**Solute carrier family 35 member C2 (SLC35C2) in Homo sapiens**

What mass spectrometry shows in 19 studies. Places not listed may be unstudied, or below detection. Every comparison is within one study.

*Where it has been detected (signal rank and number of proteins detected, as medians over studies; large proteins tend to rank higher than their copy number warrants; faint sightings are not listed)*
GSC456 glioblastoma stem cells  no. 2100 of 7000 (1 study)
SW1463 cells  no. 4100 of 8600 (1 study)
HFFF-TERT fibroblasts (Homo sapiens with human cytomegalovirus)  no. 4600 of 7300 (1 study)
IMR-90 cells  no. 4700 of 7500 (1 study)
exocrine pancreas  no. 4500 of 6700 (1 study)
A549 cells  no. 4900 of 7700 (2 studies, 4600 to 5100)

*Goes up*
human HCT116 cells with auxin-inducible degron-tagged UPF1 | auxin-induced UPF1 depletion (18 h) vs DMSO | 1.5x (n=5)
human HMC3 microglial cells | narciclasine (24 h) vs DMSO | 2.1x (n=3)
human HMC3 microglial cells | Torin2 (24 h) vs DMSO | 2.2x (n=3)
human induced pluripotent stem cells differentiated into keratinocytes in culture | day 17 of differentiation vs day 0 | 2x (n=5)
human SH-SY5Y neuroblastoma cells | differentiated vs undifferentiated, wild type | quantified only in Diff WT (n=3)

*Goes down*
human GSC456 glioblastoma stem cells | YRDC knockdown vs control knockdown, both in high threonine medium | 3.8x (n=4)
proliferative early-passage human IMR90 lung fibroblasts | Inflachromene (5 days) vs untreated | 2.2x (n=3)
human NCI-H1944 lung adenocarcinoma cells | IFN-γ (24 h) vs no IFN-γ, both with PTP4A1 siRNA | 1.4x (n=3)
in vitro differentiated human SGBS adipocytes | 10 µM TCBPA vs DMSO (4 days) | 1.6x (n=4)
in vitro differentiated human SGBS adipocytes | 10 µM TBBPA vs DMSO (8 days) | 1.7x (n=4)
in vitro differentiated human SGBS adipocytes | 10 µM TCBPA vs DMSO (8 days) | 1.8x (n=4)

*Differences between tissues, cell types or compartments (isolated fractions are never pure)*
Homo sapiens A549 cells | late vs early endosomes, infected without amphotericin B | 2.1x higher (n=3)

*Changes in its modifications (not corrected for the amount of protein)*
S335 phosphorylation (Q9NQQ7): human cardiac myocytes (HCM) in culture | 10% serum (10 min) vs untreated | 1.8x lower (n=4)
S335 phosphorylation (Q9NQQ7): human OVCAR5 ovarian cancer cells | cisplatin for 24 h vs untreated, V5-CT45 cells | 1.8x lower (n=4)
S335 phosphorylation (Q9NQQ7): human retinal pigment epithelial cells | USP7 inhibitor (2 h) vs untreated | 2.6x lower (n=3)
S335 phosphorylation (Q9NQQ7): human retinal pigment epithelial cells | USP7 inhibitor (4 h) vs untreated | 2.2x lower (n=2)
S335 phosphorylation (Q9NQQ7): human retinal pigment epithelial cells | okadaic acid vs untreated | 1.4x lower (n=3)
S335 phosphorylation (Q9NQQ7): human U251 glioblastoma cells | 10 µM L41 (72 h) vs untreated | 1.6x lower (n=4)
S335 and/or S336 phosphorylation (Q9NQQ7): differentiated human SGBS adipocytes at day 12 | 2 µM rosiglitazone vs solvent control | 2x higher (n=4)